Proteome of telomerase-immortalized human foreskin fibroblasts infected with cytomegalovirus lacking UL16 and UL18 [1-228 of 7779]

Telomerase-immortalized human fetal foreskin fibroblasts (HFFF-TERT) were infected at high multiplicity for 72 hours with human cytomegalovirus strain Merlin lacking the UL16 and UL18 genes. Whole-cell lysates were measured with tandem mass tag proteomics. This virus served as the parent for a panel of mutants with blocks of nonessential genes deleted, which were used to find the viral genes behind host protein loss. UL16 and UL18 are immune-evasion genes that act on NK-cell recognition.

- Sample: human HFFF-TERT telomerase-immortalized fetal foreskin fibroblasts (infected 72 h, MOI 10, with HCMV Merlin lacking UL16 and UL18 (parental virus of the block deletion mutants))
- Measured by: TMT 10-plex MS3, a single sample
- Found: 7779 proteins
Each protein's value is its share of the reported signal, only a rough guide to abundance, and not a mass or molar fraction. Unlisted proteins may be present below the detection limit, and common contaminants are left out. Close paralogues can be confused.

gene	protein	matched_species	abundance (%)
AHNAK	Neuroblast differentiation-associated protein AHNAK	Homo sapiens	0.71
PLEC	Plectin	Homo sapiens	0.63
MYH9	Myosin-9	Homo sapiens	0.6
VIM	Vimentin	Homo sapiens	0.4
FLNA	Filamin-A	Homo sapiens	0.37
HSP90AA1	Heat shock protein HSP 90-alpha	Homo sapiens	0.37
GAPDH	Glyceraldehyde-3-phosphate dehydrogenase	Homo sapiens	0.35
HSPA8	Heat shock cognate 71 kDa protein	Homo sapiens	0.35
DYNC1H1	Cytoplasmic dynein 1 heavy chain 1	Homo sapiens	0.35
EEF2	Elongation factor 2	Homo sapiens	0.31
VCL	Vinculin	Homo sapiens	0.29
HSPA5	Endoplasmic reticulum chaperone BiP	Homo sapiens	0.27
UL83	65 kDa phosphoprotein	Human cytomegalovirus	0.27
HSPA9	Stress-70 protein, mitochondrial	Homo sapiens	0.26
PKM	Pyruvate kinase PKM	Homo sapiens	0.23
TLN1	Talin-1	Homo sapiens	0.23
COL6A3	Collagen alpha-3(VI) chain	Homo sapiens	0.22
ENO1	Alpha-enolase	Homo sapiens	0.22
MACF1	Microtubule-actin cross-linking factor 1, isoforms 1/2/3/4/5	Homo sapiens	0.2
MAP4	Microtubule-associated protein 4	Homo sapiens	0.2
FN1	Fibronectin	Homo sapiens	0.2
HSPA4	Heat shock 70 kDa protein 4	Homo sapiens	0.19
ANXA2	Annexin A2	Homo sapiens	0.19
ANXA6	Annexin A6	Homo sapiens	0.19
P4HB	Protein disulfide-isomerase	Homo sapiens	0.19
EPRS1	Bifunctional glutamate/proline--tRNA ligase	Homo sapiens	0.19
TUBA1B	Tubulin alpha-1B chain	Homo sapiens	0.18
PRKDC	DNA-dependent protein kinase catalytic subunit	Homo sapiens	0.18
MCP	Major capsid protein	Human cytomegalovirus	0.17
MYH10	Myosin-10	Homo sapiens	0.17
STIP1	Stress-induced-phosphoprotein 1	Homo sapiens	0.17
HSP90B1	Endoplasmin	Homo sapiens	0.17
HSPD1	60 kDa heat shock protein, mitochondrial	Homo sapiens	0.17
IQGAP1	Ras GTPase-activating-like protein IQGAP1	Homo sapiens	0.17
EEF1A1	Elongation factor 1-alpha 1	Homo sapiens	0.17
MYOF	Myoferlin	Homo sapiens	0.17
MAP1B	Microtubule-associated protein 1B	Homo sapiens	0.17
VCP	Transitional endoplasmic reticulum ATPase	Homo sapiens	0.17
FLNB	Filamin-B	Homo sapiens	0.16
CCT5	T-complex protein 1 subunit epsilon	Homo sapiens	0.16
PGK1	Phosphoglycerate kinase 1	Homo sapiens	0.16
LMNA	Prelamin-A/C	Homo sapiens	0.16
MSN	Moesin	Homo sapiens	0.15
HSP90AB1	Heat shock protein HSP 90-beta	Homo sapiens	0.15
EIF3A	Eukaryotic translation initiation factor 3 subunit A	Homo sapiens	0.14
PDIA3	Protein disulfide-isomerase A3	Homo sapiens	0.14
CCT8	T-complex protein 1 subunit theta	Homo sapiens	0.14
ACTN1	Alpha-actinin-1	Homo sapiens	0.14
ACLY	ATP-citrate synthase	Homo sapiens	0.14
CLTC	Clathrin heavy chain 1	Homo sapiens	0.14
YWHAE	14-3-3 protein epsilon	Homo sapiens	0.13
PDIA4	Protein disulfide-isomerase A4	Homo sapiens	0.13
SPTBN1	Spectrin beta chain, non-erythrocytic 1	Homo sapiens	0.13
HNRNPM	Heterogeneous nuclear ribonucleoprotein M	Homo sapiens	0.13
CALR	Calreticulin	Homo sapiens	0.13
PRDX1	Peroxiredoxin-1	Homo sapiens	0.13
TUBB4B	Tubulin beta-4B chain	Homo sapiens	0.13
HSPH1	Heat shock protein 105 kDa	Homo sapiens	0.13
UCHL1	Ubiquitin carboxyl-terminal hydrolase isozyme L1	Homo sapiens	0.12
HSPA1B	Heat shock 70 kDa protein 1B	Homo sapiens	0.12
UL44	DNA polymerase processivity factor	Human cytomegalovirus	0.12
RANBP2	E3 SUMO-protein ligase RanBP2	Homo sapiens	0.12
TUBB3	Tubulin beta-3 chain	Homo sapiens	0.12
ILF3	Interleukin enhancer-binding factor 3	Homo sapiens	0.12
SPTAN1	Spectrin alpha chain, non-erythrocytic 1	Homo sapiens	0.12
EZR	Ezrin	Homo sapiens	0.12
ATP5F1B	ATP synthase F(1) complex subunit beta, mitochondrial	Homo sapiens	0.12
EIF4G1	Eukaryotic translation initiation factor 4 gamma 1	Homo sapiens	0.12
CANX	Calnexin	Homo sapiens	0.11
CAST	Calpastatin	Homo sapiens	0.11
AARS1	Alanine--tRNA ligase, cytoplasmic	Homo sapiens	0.11
CAP1	Adenylyl cyclase-associated protein 1	Homo sapiens	0.11
PPIA	Peptidyl-prolyl cis-trans isomerase A	Homo sapiens	0.11
ACTN4	Alpha-actinin-4	Homo sapiens	0.11
RRBP1	Ribosome-binding protein 1	Homo sapiens	0.11
CCT2	T-complex protein 1 subunit beta	Homo sapiens	0.11
DBP	Major DNA-binding protein	Human cytomegalovirus	0.11
PSMD1	26S proteasome non-ATPase regulatory subunit 1	Homo sapiens	0.11
UL32	Tegument protein pp150	Human cytomegalovirus	0.11
LGALS1	Galectin-1	Homo sapiens	0.11
LARS1	Leucine--tRNA ligase, cytoplasmic	Homo sapiens	0.11
ATP5F1A	ATP synthase F(1) complex subunit alpha, mitochondrial	Homo sapiens	0.11
HADHA	Trifunctional enzyme subunit alpha, mitochondrial	Homo sapiens	0.11
PFN1	Profilin-1	Homo sapiens	0.1
PABPC1	Polyadenylate-binding protein 1	Homo sapiens	0.1
LRPPRC	Leucine-rich PPR motif-containing protein, mitochondrial	Homo sapiens	0.1
KTN1	Kinectin	Homo sapiens	0.1
CCT3	T-complex protein 1 subunit gamma	Homo sapiens	0.1
FKBP4	Peptidyl-prolyl cis-trans isomerase FKBP4	Homo sapiens	0.1
GCN1	Stalled ribosome sensor GCN1	Homo sapiens	0.1
TAGLN2	Transgelin-2	Homo sapiens	0.1
TRIM28	Transcription intermediary factor 1-beta	Homo sapiens	0.1
NCL	Nucleolin	Homo sapiens	0.1
ANXA1	Annexin A1	Homo sapiens	0.099
UBR4	E3 ubiquitin-protein ligase UBR4	Homo sapiens	0.099
GSN	Gelsolin	Homo sapiens	0.098
FKBP10	Peptidyl-prolyl cis-trans isomerase FKBP10	Homo sapiens	0.097
MAP1A	Microtubule-associated protein 1A	Homo sapiens	0.096
RPL5	Large ribosomal subunit protein uL18	Homo sapiens	0.096
GOLGA4	Golgin subfamily A member 4	Homo sapiens	0.094
TLN2	Talin-2	Homo sapiens	0.094
TPR	Nucleoprotein TPR	Homo sapiens	0.093
MDH2	Malate dehydrogenase, mitochondrial	Homo sapiens	0.092
SND1	Staphylococcal nuclease domain-containing protein 1	Homo sapiens	0.092
GOLGB1	Golgin subfamily B member 1	Homo sapiens	0.092
CCT7	T-complex protein 1 subunit eta	Homo sapiens	0.092
PSMC3	26S proteasome regulatory subunit 6A	Homo sapiens	0.092
TARS1	Threonine--tRNA ligase 1, cytoplasmic	Homo sapiens	0.091
PRRC2C	Protein PRRC2C	Homo sapiens	0.09
YWHAZ	14-3-3 protein zeta/delta	Homo sapiens	0.09
EEA1	Early endosome antigen 1	Homo sapiens	0.09
HNRNPU	Heterogeneous nuclear ribonucleoprotein U	Homo sapiens	0.089
HUWE1	E3 ubiquitin-protein ligase HUWE1	Homo sapiens	0.089
YARS1	Tyrosine--tRNA ligase, cytoplasmic	Homo sapiens	0.088
HNRNPA2B1	Heterogeneous nuclear ribonucleoproteins A2/B1	Homo sapiens	0.088
PA2G4	Proliferation-associated protein 2G4	Homo sapiens	0.088
HYOU1	Hypoxia up-regulated protein 1	Homo sapiens	0.088
IMMT	MICOS complex subunit MIC60	Homo sapiens	0.088
PGAM1	Phosphoglycerate mutase 1	Homo sapiens	0.087
PRKCSH	Glucosidase 2 subunit beta	Homo sapiens	0.087
GARS1	Glycine--tRNA ligase	Homo sapiens	0.087
ACTB	Actin, cytoplasmic 1	Homo sapiens	0.087
ANXA5	Annexin A5	Homo sapiens	0.087
HDLBP	Vigilin	Homo sapiens	0.086
SNRNP200	U5 small nuclear ribonucleoprotein 200 kDa helicase	Homo sapiens	0.086
CKAP4	Cytoskeleton-associated protein 4	Homo sapiens	0.086
CCT4	T-complex protein 1 subunit delta	Homo sapiens	0.086
DDX3X	ATP-dependent RNA helicase DDX3X	Homo sapiens	0.086
SERPINH1	Serpin H1	Homo sapiens	0.085
TKT	Transketolase	Homo sapiens	0.085
TPI1	Triosephosphate isomerase	Homo sapiens	0.085
XRCC6	X-ray repair cross-complementing protein 6	Homo sapiens	0.085
UL25	Phosphoprotein 85	Human cytomegalovirus	0.084
SFPQ	Splicing factor, proline- and glutamine-rich	Homo sapiens	0.084
H4C1	Histone H4	Homo sapiens	0.082
EIF5B	Eukaryotic translation initiation factor 5B	Homo sapiens	0.082
DCTN1	Dynactin subunit 1	Homo sapiens	0.082
PABPC4	Polyadenylate-binding protein 4	Homo sapiens	0.081
TALDO1	Transaldolase	Homo sapiens	0.081
COPA	Coatomer subunit alpha	Homo sapiens	0.08
MKI67	Proliferation marker protein Ki-67	Homo sapiens	0.08
FASN	Fatty acid synthase	Homo sapiens	0.08
PSMD2	26S proteasome non-ATPase regulatory subunit 2	Homo sapiens	0.08
CKAP5	Cytoskeleton-associated protein 5	Homo sapiens	0.079
IRS1	Protein IRS1	Human cytomegalovirus	0.078
TAGLN	Transgelin	Homo sapiens	0.078
ATP5F1C	ATP synthase F(1) complex subunit gamma, mitochondrial	Homo sapiens	0.078
DHX9	ATP-dependent RNA helicase A	Homo sapiens	0.078
GPI	Glucose-6-phosphate isomerase	Homo sapiens	0.077
ALDOA	Fructose-bisphosphate aldolase A	Homo sapiens	0.077
HNRNPK	Heterogeneous nuclear ribonucleoprotein K	Homo sapiens	0.077
PRPF8	Pre-mRNA-processing-splicing factor 8	Homo sapiens	0.077
ANPEP	Aminopeptidase N	Homo sapiens	0.077
DST	Dystonin	Homo sapiens	0.077
UL94	Cytoplasmic envelopment protein 2	Human cytomegalovirus	0.076
IPO5	Importin-5	Homo sapiens	0.076
RARS1	Arginine--tRNA ligase, cytoplasmic	Homo sapiens	0.076
PPIB	Peptidyl-prolyl cis-trans isomerase B	Homo sapiens	0.076
NPEPPS	Puromycin-sensitive aminopeptidase	Homo sapiens	0.076
TPM3	Tropomyosin alpha-3 chain	Homo sapiens	0.075
NES	Nestin	Homo sapiens	0.075
UL48	Large tegument protein deneddylase	Human cytomegalovirus	0.075
SEPTIN9	Septin-9	Homo sapiens	0.075
NAA15	N-alpha-acetyltransferase 15, NatA auxiliary subunit	Homo sapiens	0.075
CCT6A	T-complex protein 1 subunit zeta	Homo sapiens	0.075
MTHFD1	C-1-tetrahydrofolate synthase, cytoplasmic	Homo sapiens	0.074
RPS3	Small ribosomal subunit protein uS3	Homo sapiens	0.074
UBA1	Ubiquitin-like modifier-activating enzyme 1	Homo sapiens	0.074
HNRNPL	Heterogeneous nuclear ribonucleoprotein L	Homo sapiens	0.073
COPB2	Coatomer subunit beta'	Homo sapiens	0.073
PDCD6IP	Programmed cell death 6-interacting protein	Homo sapiens	0.073
TCP1	T-complex protein 1 subunit alpha	Homo sapiens	0.073
CALD1	Caldesmon	Homo sapiens	0.073
NPM1	Nucleophosmin	Homo sapiens	0.073
EEF1G	Elongation factor 1-gamma	Homo sapiens	0.072
IDH1	Isocitrate dehydrogenase [NADP] cytoplasmic	Homo sapiens	0.072
AKAP12	A-kinase anchor protein 12	Homo sapiens	0.072
RPL3	Large ribosomal subunit protein uL3	Homo sapiens	0.072
MVP	Major vault protein	Homo sapiens	0.072
EIF4B	Eukaryotic translation initiation factor 4B	Homo sapiens	0.071
CALU	Calumenin	Homo sapiens	0.07
NME2	Nucleoside diphosphate kinase B	Homo sapiens	0.07
MYL12B	Myosin regulatory light chain 12B	Homo sapiens	0.07
CAND1	Cullin-associated NEDD8-dissociated protein 1	Homo sapiens	0.07
GLUD1	Glutamate dehydrogenase 1, mitochondrial	Homo sapiens	0.07
YWHAQ	14-3-3 protein theta	Homo sapiens	0.07
HNRNPR	Heterogeneous nuclear ribonucleoprotein R	Homo sapiens	0.07
UL122	Viral transcription factor IE2	Human cytomegalovirus	0.07
POTEI	POTE ankyrin domain family member I	Homo sapiens	0.07
RPN1	Dolichyl-diphosphooligosaccharide--protein glycosyltransferase subunit 1	Homo sapiens	0.069
XRCC5	X-ray repair cross-complementing protein 5	Homo sapiens	0.069
HSPG2	Basement membrane-specific heparan sulfate proteoglycan core protein	Homo sapiens	0.068
NNT	NAD(P) transhydrogenase, mitochondrial	Homo sapiens	0.068
KIF5B	Kinesin-1 heavy chain	Homo sapiens	0.068
TUFM	Elongation factor Tu, mitochondrial	Homo sapiens	0.067
PYGB	Glycogen phosphorylase, brain form	Homo sapiens	0.067
TXN	Thioredoxin	Homo sapiens	0.067
NONO	Non-POU domain-containing octamer-binding protein	Homo sapiens	0.067
G6PD	Glucose-6-phosphate 1-dehydrogenase	Homo sapiens	0.066
BCAP31	B-cell receptor-associated protein 31	Homo sapiens	0.066
COPB1	Coatomer subunit beta	Homo sapiens	0.066
GSPT1	Eukaryotic peptide chain release factor GTP-binding subunit ERF3A	Homo sapiens	0.066
RPS2	Small ribosomal subunit protein uS5	Homo sapiens	0.066
LASP1	LIM and SH3 domain protein 1	Homo sapiens	0.065
USP7	Ubiquitin carboxyl-terminal hydrolase 7	Homo sapiens	0.065
UTRN	Utrophin	Homo sapiens	0.065
SLK	STE20-like serine/threonine-protein kinase	Homo sapiens	0.065
H2BC18	Histone H2B type 2-F	Homo sapiens	0.065
COL6A1	Collagen alpha-1(VI) chain	Homo sapiens	0.065
UBA6	Ubiquitin-like modifier-activating enzyme 6	Homo sapiens	0.064
USO1	General vesicular transport factor p115	Homo sapiens	0.064
IARS1	Isoleucine--tRNA ligase, cytoplasmic	Homo sapiens	0.064
TPT1	Translationally-controlled tumor protein	Homo sapiens	0.064
USP9X	Ubiquitin carboxyl-terminal hydrolase 9X	Homo sapiens	0.064
ATIC	Bifunctional purine biosynthesis protein ATIC	Homo sapiens	0.064
DIAPH1	Protein diaphanous homolog 1	Homo sapiens	0.064
AHNAK2	Protein AHNAK2	Homo sapiens	0.064
HSD17B4	Peroxisomal multifunctional enzyme type 2	Homo sapiens	0.064
EIF2S2	Eukaryotic translation initiation factor 2 subunit 2	Homo sapiens	0.063
TGM2	Protein-glutamine gamma-glutamyltransferase 2	Homo sapiens	0.063
GANAB	Neutral alpha-glucosidase AB	Homo sapiens	0.063
UBC	Polyubiquitin-C	Homo sapiens	0.063
RPL4	Large ribosomal subunit protein uL4	Homo sapiens	0.063
CLIP1	CAP-Gly domain-containing linker protein 1	Homo sapiens	0.063
FLII	Protein flightless-1 homolog	Homo sapiens	0.062
PCK2	Phosphoenolpyruvate carboxykinase [GTP], mitochondrial	Homo sapiens	0.062
PHGDH	D-3-phosphoglycerate dehydrogenase	Homo sapiens	0.062
TOP1	DNA topoisomerase 1	Homo sapiens	0.062

Two viral structural proteins rank among the most abundant: the tegument phosphoprotein pp65 (UL83) and the major capsid protein. This fits the late stage of infection. Heat shock proteins and chaperonin subunits (HSP90, HSC70, mitochondrial HSP70, CCT5 and CCT8) are also prominent, alongside the fibroblast cytoskeleton.